Title: Sus scrofa heat shock 70kDa protein 2 (HSPA2)

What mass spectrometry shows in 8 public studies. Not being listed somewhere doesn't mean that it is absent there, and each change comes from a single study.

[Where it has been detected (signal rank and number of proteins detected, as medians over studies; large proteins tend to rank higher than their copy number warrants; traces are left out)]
* pancreas [rank 140 of 6900 (1 study)]
* sperm [rank 130 of 1300 (1 study)]
* granulosa cells [rank 280 of 4300 (1 study)]
* right atrium [rank 690 of 5200 (1 study)]
* left atrium [rank 800 of 5200 (1 study)]
* left ventricle [rank 790 of 5000 (1 study)]
* right ventricle [rank 980 of 5000 (1 study)]
* airway leukocytes [rank 1400 of 2400 (1 study)]

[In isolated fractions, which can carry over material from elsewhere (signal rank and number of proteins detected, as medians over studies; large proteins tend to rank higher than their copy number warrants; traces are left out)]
* seminal plasma, extracellular vesicles [rank 330 of 1700 (2 studies, 180 to 480)]

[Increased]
* backfat of Ningxiang barrow pigs | 240 days vs 60 days of age | 1.7x (n=3)